## SLC8B1 (Mitochondrial sodium/calcium exchanger protein), Homo sapiens

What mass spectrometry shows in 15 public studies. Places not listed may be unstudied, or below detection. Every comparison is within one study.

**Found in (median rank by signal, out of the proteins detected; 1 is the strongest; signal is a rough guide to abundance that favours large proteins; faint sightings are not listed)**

* iPSC-derived macrophages — rank 4300 of 9100 (1 study)
* blood neutrophils — rank 3100 of 4500 (2 studies, 2800 to 3400)
* neutrophils — rank 3500 of 5000 (1 study)

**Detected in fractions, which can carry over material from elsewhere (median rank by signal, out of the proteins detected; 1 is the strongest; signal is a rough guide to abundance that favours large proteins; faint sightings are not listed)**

* A549 cells, late endosomes (Homo sapiens with Influenza A virus) — rank 580 of 7200 (1 study)

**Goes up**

* human ASC/TERT1 adipose-derived mesenchymal stem cells carrying an empty vector | osteogenic induction for 14 days vs growth medium (day 0), mock control cells | 1.6-fold (n=3)
* proliferative early-passage human IMR90 lung fibroblasts | serum starvation (0.01% FBS, 1 day) vs complete medium | 1.7-fold (n=3)
* human IMR90 lung fibroblasts | replicative senescence vs proliferative | 1.9-fold (n=4)
* human MDA-MB-231 breast cancer cells | palbociclib (7 days) vs DMSO, in serum-containing medium | 2.1-fold (n=2)
* human MDA-MB-231 breast cancer cells | palbociclib (7 days) vs DMSO, serum-free medium for the last 24 h | 1.9-fold (n=3)

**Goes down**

* adipocytes differentiated in culture from stromal vascular fraction cells of human subcutaneous adipose tissue | rosiglitazone vs solvent control | 1.7-fold (n=7)
* human HCT-116 colon cancer cells | CB039 (24 h) vs DMSO | 2.2-fold (n=4)
* lysosomes isolated by Lyso-IP from human K562 CRISPRi cells (total lysosomal extract) | ATP6V1E1 knockdown vs non-targeting control | 2.4-fold (n=3)
* early-stage non-small cell lung cancer tumours | large cell neuroendocrine carcinoma vs adenocarcinoma | 1.3-fold (n=10)
* human NCI-H1944 lung adenocarcinoma cells | IFN-γ (48 h) vs no IFN-γ, both with negative control siRNA | 1.6-fold (n=3)
* human NCI-H1944 lung adenocarcinoma cells | IFN-γ (24 h) vs no IFN-γ, both with PTP4A1 siRNA | 1.4-fold (n=3)
* in vitro differentiated human SGBS adipocytes | rosiglitazone vs DMSO (8 days) | 1.8-fold (n=3)

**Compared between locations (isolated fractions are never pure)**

* Homo sapiens A549 cells | late vs early endosomes, infected without amphotericin B | 7.9-fold higher (n=3)
* Homo sapiens CD4+ T cells | membrane/organelle fraction vs cytosol, resting cells | 7.1-fold higher (n=3)